Plekhb1, Pleckstrin homology domain-containing family B member 1, Rattus norvegicus

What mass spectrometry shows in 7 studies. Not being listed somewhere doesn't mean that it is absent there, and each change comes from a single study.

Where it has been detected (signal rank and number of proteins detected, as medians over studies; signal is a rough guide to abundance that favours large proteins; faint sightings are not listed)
  trigeminal ganglion [no. 1100 of 4800 (1 study)]
  spinal cord [no. 1700 of 5500 (4 studies, 810 to 2500)]
  hippocampus [no. 5100 of 8500 (2 studies, 4900 to 5300)]